**Proteins near LSD1 in mouse embryonic stem cells after 66 hours of retinoic acid, by BioID**

LSD1 (Kdm1a) is a histone demethylase that partners with the CoREST corepressor complex and is required for embryonic stem cell differentiation. Lsd1 conditional knockout stem cells rescued with BirA*-LSD1, or control cells with nuclear BirA* alone, were differentiated in medium with 1 µM retinoic acid, labelled with biotin and harvested at 66 hours. Biotinylated proteins were captured on streptavidin. By this stage the pluripotency factors OCT4 and NANOG are lost and the lineage marker GATA4 is induced.

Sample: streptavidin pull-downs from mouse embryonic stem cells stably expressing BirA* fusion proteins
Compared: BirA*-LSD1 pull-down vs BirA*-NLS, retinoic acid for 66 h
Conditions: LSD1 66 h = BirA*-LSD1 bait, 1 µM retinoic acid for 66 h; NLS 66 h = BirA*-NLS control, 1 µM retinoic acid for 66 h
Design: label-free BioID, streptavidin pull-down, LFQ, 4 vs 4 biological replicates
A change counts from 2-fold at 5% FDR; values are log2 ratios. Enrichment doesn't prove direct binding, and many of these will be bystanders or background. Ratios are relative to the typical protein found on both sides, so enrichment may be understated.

Of 2231 proteins tested, 145 were enriched.

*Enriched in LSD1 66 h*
{"symbol": "Sfmbt1", "accession": "Q9JMD1", "description": "Scm-like with four MBT domains protein 1", "log2 fold change": "+10.3", "replicates agreeing": "4/4"}
{"symbol": "Kdm1a", "accession": "Q6ZQ88", "description": "Lysine-specific histone demethylase 1A", "log2 fold change": "+10.2", "replicates agreeing": "4/4"}
{"symbol": "Zfp217", "accession": "Q3U0X6", "description": "Zinc finger protein 217", "log2 fold change": "+9.0", "replicates agreeing": "4/4"}
{"symbol": "Rcor1", "accession": "Q8CFE3", "description": "REST corepressor 1", "log2 fold change": "+8.2", "replicates agreeing": "4/4"}
{"symbol": "Gse1", "accession": "Q3U3C9", "description": "Genetic suppressor element 1", "log2 fold change": "+8.1", "replicates agreeing": "4/4"}
{"symbol": "Phf21a", "accession": "Q6ZPK0", "description": "PHD finger protein 21A", "log2 fold change": "+7.7", "replicates agreeing": "4/4"}
{"symbol": "L3mbtl3", "accession": "Q8BLB7", "description": "Lethal(3)malignant brain tumor-like protein 3", "log2 fold change": "+7.2", "replicates agreeing": "4/4"}
{"symbol": "Zmym2", "accession": "Q9CU65", "description": "Zinc finger MYM-type protein 2", "log2 fold change": "+7.2", "replicates agreeing": "4/4"}
{"symbol": "Rcor2", "accession": "Q8C796", "description": "REST corepressor 2", "log2 fold change": "+7.0", "replicates agreeing": "4/4"}
{"symbol": "Zeb2", "accession": "Q9R0G7", "description": "Zinc finger E-box-binding homeobox 2", "log2 fold change": "+6.6", "replicates agreeing": "4/4"}
{"symbol": "Lcorl", "accession": "Q3U285", "description": "Ligand-dependent nuclear receptor corepressor-like protein", "log2 fold change": "+6.5", "replicates agreeing": "4/4"}
{"symbol": "Zeb1", "accession": "Q64318", "description": "Zinc finger E-box-binding homeobox 1", "log2 fold change": "+6.4", "replicates agreeing": "4/4"}
{"symbol": "Znf280d", "accession": "Q68FE8", "description": "Zinc finger protein 280D", "log2 fold change": "+6.3", "replicates agreeing": "4/4"}
{"symbol": "Zmym3", "accession": "Q9JLM4", "description": "Zinc finger MYM-type protein 3", "log2 fold change": "+6.1", "replicates agreeing": "4/4"}
{"symbol": "Znf516", "accession": "Q7TSH3", "description": "Zinc finger protein 516", "log2 fold change": "+5.6", "replicates agreeing": "4/4"}
{"symbol": "Prdm2", "accession": "A2A7B5", "description": "PR domain zinc finger protein 2", "log2 fold change": "+5.6", "replicates agreeing": "4/4"}
{"symbol": "Hdac2", "accession": "P70288", "description": "Histone deacetylase 2", "log2 fold change": "+5.1", "replicates agreeing": "4/4"}
{"symbol": "Nol4l", "accession": "Q6DIB4", "description": "Nucleolar protein 4-like", "log2 fold change": "+5.1", "replicates agreeing": "4/4"}
{"symbol": "Ctbp2", "accession": "Q91YZ2", "description": "C-terminal-binding protein 2", "log2 fold change": "+4.9", "replicates agreeing": "4/4"}
{"symbol": "Q8C4P0", "accession": "Q8C4P0", "description": "Uncharacterized protein KIAA1958 homolog", "log2 fold change": "+4.7", "replicates agreeing": "4/4"}
{"symbol": "Rreb1", "accession": "Q3UH06", "description": "Ras-responsive element-binding protein 1", "log2 fold change": "+4.6", "replicates agreeing": "4/4"}
{"symbol": "Nrip1", "accession": "Q8CBD1", "description": "Nuclear receptor-interacting protein 1", "log2 fold change": "+4.5", "replicates agreeing": "4/4"}
{"symbol": "Setdb1", "accession": "O88974", "description": "Histone-lysine N-methyltransferase SETDB1", "log2 fold change": "+4.4", "replicates agreeing": "4/4"}
{"symbol": "Trps1", "accession": "Q925H1", "description": "Zinc finger transcription factor Trps1", "log2 fold change": "+4.3", "replicates agreeing": "4/4"}
{"symbol": "Zkscan3", "accession": "Q91VW9", "description": "Zinc finger protein with KRAB and SCAN domains 3", "log2 fold change": "+4.2", "replicates agreeing": "4/4"}
{"symbol": "Zmym5", "accession": "Q3U2E2", "description": "Zinc finger MYM-type protein 5", "log2 fold change": "+4.0", "replicates agreeing": "4/4"}
{"symbol": "Rbbp8", "accession": "Q80YR6", "description": "DNA endonuclease RBBP8", "log2 fold change": "+3.9", "replicates agreeing": "4/4"}
{"symbol": "Hdac1", "accession": "O09106", "description": "Histone deacetylase 1", "log2 fold change": "+3.9", "replicates agreeing": "4/4"}
{"symbol": "Prox1", "accession": "P48437", "description": "Prospero homeobox protein 1", "log2 fold change": "+3.9", "replicates agreeing": "4/4"}
{"symbol": "Zfhx2", "accession": "Q2MHN3", "description": "Zinc finger homeobox protein 2", "log2 fold change": "+3.6", "replicates agreeing": "4/4"}
{"symbol": "Atf7ip", "accession": "Q7TT18", "description": "Activating transcription factor 7-interacting protein 1", "log2 fold change": "+3.5", "replicates agreeing": "4/4"}
{"symbol": "Arid5b", "accession": "Q8BM75", "description": "AT-rich interactive domain-containing protein 5B", "log2 fold change": "+3.5", "replicates agreeing": "4/4"}
{"symbol": "Mybl2", "accession": "P48972", "description": "Myb-related protein B", "log2 fold change": "+3.5", "replicates agreeing": "4/4"}
{"symbol": "Adnp", "accession": "Q9Z103", "description": "Activity-dependent neuroprotector homeobox protein", "log2 fold change": "+3.5", "replicates agreeing": "4/4"}
{"symbol": "Mcm3ap", "accession": "Q9WUU9", "description": "Germinal-center associated nuclear protein", "log2 fold change": "+3.4", "replicates agreeing": "4/4"}
{"symbol": "Zbtb1", "accession": "Q91VL9", "description": "Zinc finger and BTB domain-containing protein 1", "log2 fold change": "+3.3", "replicates agreeing": "4/4"}
{"symbol": "Gtf3c2", "accession": "Q8BL74", "description": "General transcription factor 3C polypeptide 2", "log2 fold change": "+3.2", "replicates agreeing": "4/4"}
{"symbol": "Ncor2", "accession": "Q9WU42", "description": "Nuclear receptor corepressor 2", "log2 fold change": "+3.1", "replicates agreeing": "4/4"}
{"symbol": "Znf687", "accession": "Q9D2D7", "description": "Zinc finger protein 687", "log2 fold change": "+3.1", "replicates agreeing": "4/4"}
{"symbol": "Gtf3c6", "accession": "Q9D8P7", "description": "General transcription factor 3C polypeptide 6", "log2 fold change": "+3.1", "replicates agreeing": "4/4"}
{"symbol": "Ddx56", "accession": "Q9D0R4", "description": "Probable ATP-dependent RNA helicase DDX56", "log2 fold change": "+3.0", "replicates agreeing": "4/4"}
{"symbol": "Tshz3", "accession": "Q8CGV9", "description": "Teashirt homolog 3", "log2 fold change": "+3.0", "replicates agreeing": "4/4"}
{"symbol": "Gtf3c3", "accession": "Q3TMP1", "description": "General transcription factor IIIC, polypeptide 3", "log2 fold change": "+3.0", "replicates agreeing": "4/4"}
{"symbol": "Tle4/Tle1", "accession": "Q62441", "description": "Transducin-like enhancer protein 4", "log2 fold change": "+2.9", "replicates agreeing": "4/4"}
{"symbol": "Gtf3c1", "accession": "Q8K284", "description": "General transcription factor 3C polypeptide 1", "log2 fold change": "+2.8", "replicates agreeing": "4/4"}
{"symbol": "Zbtb9", "accession": "Q8CDC7", "description": "Zinc finger and BTB domain-containing protein 9", "log2 fold change": "+2.8", "replicates agreeing": "4/4"}
{"symbol": "Phc3", "accession": "Q8CHP6", "description": "Polyhomeotic-like protein 3", "log2 fold change": "+2.7", "replicates agreeing": "4/4"}
{"symbol": "Pias2", "accession": "Q8C5D8", "description": "E3 SUMO-protein ligase PIAS2", "log2 fold change": "+2.7", "replicates agreeing": "4/4"}
{"symbol": "Kdm5b", "accession": "Q80Y84", "description": "Lysine-specific demethylase 5B", "log2 fold change": "+2.7", "replicates agreeing": "4/4"}
{"symbol": "Phc1", "accession": "Q64028", "description": "Polyhomeotic-like protein 1", "log2 fold change": "+2.7", "replicates agreeing": "4/4"}
{"symbol": "Pogz", "accession": "Q8BZH4", "description": "Pogo transposable element with ZNF domain", "log2 fold change": "+2.7", "replicates agreeing": "4/4"}
{"symbol": "Apc", "accession": "Q61315", "description": "Adenomatous polyposis coli protein", "log2 fold change": "+2.6", "replicates agreeing": "4/4"}
{"symbol": "Zfp532", "accession": "S4R2I9", "description": "Zinc finger protein 532", "log2 fold change": "+2.6", "replicates agreeing": "4/4"}
{"symbol": "Usp17le", "accession": "Q7M764", "description": "Ubiquitin carboxyl-terminal hydrolase 17-like protein E", "log2 fold change": "+2.6", "replicates agreeing": "4/4"}
{"symbol": "Gtf3c5", "accession": "Q8R2T8", "description": "General transcription factor 3C polypeptide 5", "log2 fold change": "+2.5", "replicates agreeing": "4/4"}
{"symbol": "Plec", "accession": "Q9QXS1", "description": "Plectin", "log2 fold change": "+2.5", "replicates agreeing": "4/4"}
{"symbol": "Gtf3c4", "accession": "Q8BMQ2", "description": "General transcription factor 3C polypeptide 4", "log2 fold change": "+2.5", "replicates agreeing": "4/4"}
{"symbol": "Zmym4", "accession": "A2A791", "description": "Zinc finger MYM-type protein 4", "log2 fold change": "+2.5", "replicates agreeing": "4/4"}
{"symbol": "Bcor", "accession": "Q8CGN4", "description": "BCL-6 corepressor", "log2 fold change": "+2.5", "replicates agreeing": "4/4"}
{"symbol": "Zfhx3", "accession": "Q61329", "description": "Zinc finger homeobox protein 3", "log2 fold change": "+2.5", "replicates agreeing": "4/4"}
{"symbol": "Lin9", "accession": "Q8C735", "description": "Protein lin-9 homolog", "log2 fold change": "+2.4", "replicates agreeing": "4/4"}
{"symbol": "Dynll1", "accession": "P63168", "description": "Dynein light chain 1, cytoplasmic", "log2 fold change": "+2.4", "replicates agreeing": "4/4"}
{"symbol": "Wiz", "accession": "O88286", "description": "Protein Wiz", "log2 fold change": "+2.4", "replicates agreeing": "4/4"}
{"symbol": "Slc39a7", "accession": "Q31125", "description": "Zinc transporter SLC39A7", "log2 fold change": "+2.3", "replicates agreeing": "4/4"}
{"symbol": "Znf592", "accession": "Q8BHZ4", "description": "Zinc finger protein 592", "log2 fold change": "+2.3", "replicates agreeing": "4/4"}
{"symbol": "Zbtb21", "accession": "E9Q3R9", "description": "Zinc finger and BTB domain containing 21", "log2 fold change": "+2.2", "replicates agreeing": "4/4"}
{"symbol": "Gtf2i", "accession": "Q3UHU8", "description": "General transcription factor II-I", "log2 fold change": "+2.2", "replicates agreeing": "4/4"}
{"symbol": "Zfp644", "accession": "E9Q624", "description": "Zinc finger protein 644", "log2 fold change": "+2.2", "replicates agreeing": "4/4"}
{"symbol": "Nacc1", "accession": "Q7TSZ8", "description": "Nucleus accumbens-associated protein 1", "log2 fold change": "+2.2", "replicates agreeing": "4/4"}
{"symbol": "Zmynd8", "accession": "Q3UH28", "description": "Zinc finger, MYND-type containing 8", "log2 fold change": "+2.2", "replicates agreeing": "4/4"}
{"symbol": "Prrc2b", "accession": "Q7TPM1", "description": "Protein PRRC2B", "log2 fold change": "+2.1", "replicates agreeing": "4/4"}
{"symbol": "Msantd2", "accession": "Q6NZR2", "description": "Myb/SANT-like DNA-binding domain-containing protein 2", "log2 fold change": "+2.1", "replicates agreeing": "4/4"}
{"symbol": "Zbtb33", "accession": "Q8BN78", "description": "Transcriptional regulator Kaiso", "log2 fold change": "+2.1", "replicates agreeing": "4/4"}
{"symbol": "Rlf", "accession": "A2A7F4", "description": "Rearranged L-myc fusion sequence", "log2 fold change": "+2.1", "replicates agreeing": "4/4"}
{"symbol": "Chd4", "accession": "E9QAS4", "description": "Chromodomain-helicase-DNA-binding protein 4", "log2 fold change": "+2.0", "replicates agreeing": "4/4"}
{"symbol": "Atxn1l", "accession": "P0C7T6", "description": "Ataxin-1-like", "log2 fold change": "+2.0", "replicates agreeing": "4/4"}
{"symbol": "Six4", "accession": "Q61321", "description": "Homeobox protein SIX4", "log2 fold change": "+2.0", "replicates agreeing": "4/4"}
{"symbol": "Tpi1", "accession": "P17751", "description": "Triosephosphate isomerase", "log2 fold change": "+1.9", "replicates agreeing": "4/4"}
{"symbol": "Q3TEI4", "accession": "Q3TEI4", "description": "Uncharacterized protein C15orf39 homolog", "log2 fold change": "+1.9", "replicates agreeing": "4/4"}
{"symbol": "Znf608", "accession": "Q56A10", "description": "Zinc finger protein 608", "log2 fold change": "+1.9", "replicates agreeing": "4/4"}
{"symbol": "Ncoa3", "accession": "O09000", "description": "Nuclear receptor coactivator 3", "log2 fold change": "+1.9", "replicates agreeing": "4/4"}
{"symbol": "Lin54", "accession": "Q571G4", "description": "Protein lin-54 homolog", "log2 fold change": "+1.9", "replicates agreeing": "4/4"}
{"symbol": "Tet2", "accession": "Q4JK59", "description": "Methylcytosine dioxygenase TET2", "log2 fold change": "+1.9", "replicates agreeing": "4/4"}
{"symbol": "Champ1", "accession": "Q8K327", "description": "Chromosome alignment-maintaining phosphoprotein 1", "log2 fold change": "+1.8", "replicates agreeing": "4/4"}
{"symbol": "Lrp1", "accession": "Q91ZX7", "description": "Prolow-density lipoprotein receptor-related protein 1", "log2 fold change": "+1.8", "replicates agreeing": "4/4"}
{"symbol": "Ubqln4", "accession": "Q99NB8", "description": "Ubiquilin-4", "log2 fold change": "+1.8", "replicates agreeing": "4/4"}
{"symbol": "Kdm4a", "accession": "Q8BW72", "description": "Lysine-specific demethylase 4A", "log2 fold change": "+1.8", "replicates agreeing": "4/4"}
{"symbol": "Adnp2", "accession": "Q8CHC8", "description": "Activity-dependent neuroprotector homeobox protein 2", "log2 fold change": "+1.7", "replicates agreeing": "4/4"}
{"symbol": "Nr2c2", "accession": "P49117", "description": "Nuclear receptor subfamily 2 group C member 2", "log2 fold change": "+1.7", "replicates agreeing": "4/4"}
{"symbol": "Triml2", "accession": "E9PW10", "description": "Tripartite motif family-like 2", "log2 fold change": "+1.7", "replicates agreeing": "4/4"}
{"symbol": "Zbtb10", "accession": "E9Q8X5", "description": "Zinc finger and BTB domain containing 10", "log2 fold change": "+1.7", "replicates agreeing": "4/4"}
{"symbol": "Rcc1", "accession": "Q8VE37", "description": "Regulator of chromosome condensation", "log2 fold change": "+1.7", "replicates agreeing": "4/4"}
{"symbol": "Trim24", "accession": "Q64127", "description": "Transcription intermediary factor 1-alpha", "log2 fold change": "+1.6", "replicates agreeing": "4/4"}
{"symbol": "Nr2c1", "accession": "Q505F1", "description": "Nuclear receptor subfamily 2 group C member 1", "log2 fold change": "+1.6", "replicates agreeing": "4/4"}
{"symbol": "Znf462", "accession": "B1AWL2", "description": "Zinc finger protein 462", "log2 fold change": "+1.6", "replicates agreeing": "4/4"}
{"symbol": "Znf148", "accession": "Q61624", "description": "Zinc finger protein 148", "log2 fold change": "+1.5", "replicates agreeing": "4/4"}
{"symbol": "Ammecr1l", "accession": "Q8JZZ6", "description": "AMMECR1-like protein", "log2 fold change": "+1.5", "replicates agreeing": "4/4"}
{"symbol": "Jmjd1c", "accession": "Q69ZK6", "description": "Probable JmjC domain-containing histone demethylation protein 2C", "log2 fold change": "+1.5", "replicates agreeing": "4/4"}
{"symbol": "Kdm5a", "accession": "Q3UXZ9", "description": "Lysine-specific demethylase 5A", "log2 fold change": "+1.5", "replicates agreeing": "4/4"}
{"symbol": "Ppp1r8", "accession": "Q8R3G1", "description": "Nuclear inhibitor of protein phosphatase 1", "log2 fold change": "+1.5", "replicates agreeing": "4/4"}
{"symbol": "Arhgap28", "accession": "Q8BN58", "description": "Rho GTPase-activating protein 28", "log2 fold change": "+1.5", "replicates agreeing": "4/4"}
{"symbol": "Mef2d", "accession": "Q63943", "description": "Myocyte-specific enhancer factor 2D", "log2 fold change": "+1.5", "replicates agreeing": "4/4"}
{"symbol": "Chd3", "accession": "E9Q614", "description": "Chromodomain helicase DNA binding protein 3", "log2 fold change": "+1.5", "replicates agreeing": "4/4"}
{"symbol": "Cbx3", "accession": "P23198", "description": "Chromobox protein homolog 3", "log2 fold change": "+1.5", "replicates agreeing": "4/4"}
{"symbol": "Actn1", "accession": "Q7TPR4", "description": "Alpha-actinin-1", "log2 fold change": "+1.5", "replicates agreeing": "4/4"}
{"symbol": "Ehmt2", "accession": "Q9Z148", "description": "Histone-lysine N-methyltransferase EHMT2", "log2 fold change": "+1.5", "replicates agreeing": "4/4"}
{"symbol": "Bccip", "accession": "Q9CWI3", "description": "BRCA2 and CDKN1A-interacting protein", "log2 fold change": "+1.5", "replicates agreeing": "4/4"}
{"symbol": "Znf609", "accession": "Q8BZ47", "description": "Zinc finger protein 609", "log2 fold change": "+1.5", "replicates agreeing": "4/4"}
{"symbol": "Znf131", "accession": "Q8K3J5", "description": "Zinc finger protein 131", "log2 fold change": "+1.4", "replicates agreeing": "4/4"}
{"symbol": "Zscan4b", "accession": "E9Q3G0", "description": "Zinc finger and SCAN domain containing 4B", "log2 fold change": "+1.4", "replicates agreeing": "4/4"}
{"symbol": "Prr14l", "accession": "E9Q7C4", "description": "Proline rich 14-like", "log2 fold change": "+1.4", "replicates agreeing": "4/4"}
{"symbol": "Znhit6", "accession": "Q3UFB2", "description": "Box C/D snoRNA protein 1", "log2 fold change": "+1.4", "replicates agreeing": "4/4"}
{"symbol": "Cic", "accession": "Q924A2", "description": "Protein capicua homolog", "log2 fold change": "+1.3", "replicates agreeing": "4/4"}
{"symbol": "Tfdp1", "accession": "Q08639", "description": "Transcription factor Dp-1", "log2 fold change": "+1.3", "replicates agreeing": "4/4"}
{"symbol": "Ttk", "accession": "P35761", "description": "Dual specificity protein kinase TTK", "log2 fold change": "+1.3", "replicates agreeing": "4/4"}
{"symbol": "Ncor1", "accession": "Q60974", "description": "Nuclear receptor corepressor 1", "log2 fold change": "+1.3", "replicates agreeing": "4/4"}
{"symbol": "Tubb6", "accession": "Q922F4", "description": "Tubulin beta-6 chain", "log2 fold change": "+1.3", "replicates agreeing": "4/4"}
{"symbol": "Rfx1", "accession": "P48377", "description": "MHC class II regulatory factor RFX1", "log2 fold change": "+1.3", "replicates agreeing": "4/4"}
{"symbol": "Resf1", "accession": "Q5DTW7", "description": "Retroelement silencing factor 1", "log2 fold change": "+1.3", "replicates agreeing": "4/4"}
{"symbol": "Spns1", "accession": "Q8R0G7", "description": "Protein spinster homolog 1", "log2 fold change": "+1.2", "replicates agreeing": "4/4"}
{"symbol": "Bend3", "accession": "Q6PAL0", "description": "BEN domain-containing protein 3", "log2 fold change": "+1.2", "replicates agreeing": "4/4"}
{"symbol": "Ehmt1", "accession": "Q5DW34", "description": "Histone-lysine N-methyltransferase EHMT1", "log2 fold change": "+1.2", "replicates agreeing": "4/4"}
{"symbol": "Chek1", "accession": "O35280", "description": "Serine/threonine-protein kinase Chk1", "log2 fold change": "+1.2", "replicates agreeing": "4/4"}
{"symbol": "Rps4l", "accession": "Q3V1Z5", "description": "40S ribosomal protein S4", "log2 fold change": "+1.2", "replicates agreeing": "4/4"}
{"symbol": "Usp4", "accession": "P35123", "description": "Ubiquitin carboxyl-terminal hydrolase 4", "log2 fold change": "+1.2", "replicates agreeing": "4/4"}
{"symbol": "Rere", "accession": "Q80TZ9", "description": "Arginine-glutamic acid dipeptide repeats protein", "log2 fold change": "+1.2", "replicates agreeing": "4/4"}
{"symbol": "Rbpj", "accession": "P31266", "description": "Recombining binding protein suppressor of hairless", "log2 fold change": "+1.1", "replicates agreeing": "4/4"}
{"symbol": "Uchl1", "accession": "Q9R0P9", "description": "Ubiquitin carboxyl-terminal hydrolase isozyme L1", "log2 fold change": "+1.1", "replicates agreeing": "4/4"}
{"symbol": "Plcg1", "accession": "Q62077", "description": "1-phosphatidylinositol 4,5-bisphosphate phosphodiesterase gamma-1", "log2 fold change": "+1.1", "replicates agreeing": "4/4"}
{"symbol": "Ranbp2", "accession": "Q9ERU9", "description": "E3 SUMO-protein ligase RanBP2", "log2 fold change": "+1.1", "replicates agreeing": "4/4"}
{"symbol": "Mta3", "accession": "Q924K8", "description": "Metastasis-associated protein MTA3", "log2 fold change": "+1.1", "replicates agreeing": "4/4"}
{"symbol": "Prdm16", "accession": "A2A935", "description": "Histone-lysine N-methyltransferase PRDM16", "log2 fold change": "+1.1", "replicates agreeing": "4/4"}
{"symbol": "Sall4", "accession": "Q8BX22", "description": "Sal-like protein 4", "log2 fold change": "+1.1", "replicates agreeing": "4/4"}
{"symbol": "Nufip2", "accession": "Q5F2E7", "description": "FMR1-interacting protein NUFIP2", "log2 fold change": "+1.0", "replicates agreeing": "4/4"}
{"symbol": "Znf281", "accession": "Q99LI5", "description": "Zinc finger protein 281", "log2 fold change": "+1.0", "replicates agreeing": "4/4"}
{"symbol": "Ruvbl1", "accession": "P60122", "description": "RuvB-like 1", "log2 fold change": "+1.0", "replicates agreeing": "4/4"}

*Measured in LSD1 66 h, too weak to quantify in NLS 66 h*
{"symbol": "Rcor3", "protein id": "A0A0A6YXM5", "description": "REST corepressor 3", "replicates detected": "4/4"}
{"symbol": "Sfmbt2", "protein id": "Q5DTW2", "description": "Scm-like with four MBT domains protein 2", "replicates detected": "4/4"}
{"symbol": "Ascc3", "protein id": "E9PZJ8", "description": "Activating signal cointegrator 1 complex subunit 3", "replicates detected": "4/4"}
{"symbol": "Homez", "protein id": "Q80W88", "description": "Homeobox and leucine zipper protein Homez", "replicates detected": "4/4"}
{"symbol": "Zscan20", "protein id": "B2KFW1", "description": "Zinc finger and SCAN domain-containing protein 20", "replicates detected": "4/4"}
{"symbol": "Mecom", "protein id": "P14404", "description": "Histone-lysine N-methyltransferase MECOM", "replicates detected": "4/4"}
{"symbol": "Eif2b3", "protein id": "B1AUN2", "description": "Translation initiation factor eIF2B subunit gamma", "replicates detected": "4/4"}
{"symbol": "Greb1l", "protein id": "B9EJV3", "description": "GREB1-like protein", "replicates detected": "4/4"}
{"symbol": "Gtf2ird1", "protein id": "Q9JI57", "description": "General transcription factor II-I repeat domain-containing protein 1", "replicates detected": "4/4"}

Alongside the stable CoREST core (Rcor1, Rcor2, Rcor3, Hdac1, Hdac2, Phf21a, Gse1, Zmym2), the transcription factors Zeb1 and Zeb2, Trps1, Prox1 and Mecom are enriched, as are the corepressors Nrip1 and Ctbp2 and the H3K9 methyltransferase Setdb1. Nrip1 is induced by retinoic acid, so part of the shift at this stage may follow changes in expression. Bait and control lines are separate clones.